# NDUFV3 – Complex I-9kD in Gallus gallus [A0A3Q3ARC5]

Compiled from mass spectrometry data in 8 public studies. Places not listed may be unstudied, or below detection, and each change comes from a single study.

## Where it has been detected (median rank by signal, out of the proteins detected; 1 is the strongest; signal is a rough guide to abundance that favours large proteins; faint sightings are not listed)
- liver  #930 of 3300 (2 studies, 640 to 1200)
- DT40 cells  #2200 of 6100 (1 study)
- bursa of Fabricius (Gallus gallus with Reticuloendotheliosis virus)  #2600 of 5600 (1 study)
- midbrain  #3200 of 5800 (1 study)
- brain  #3600 of 6300 (1 study)

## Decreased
- chondrogenic micromass cultures from chicken embryonic limb bud chondroprogenitor cells | day 6 vs day 1 of chondrogenic culture | 2.2x (n=3)

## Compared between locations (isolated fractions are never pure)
- Gallus gallus embryo cells | migrasomes (trypsin) vs cell body | 1.5x higher (n=2)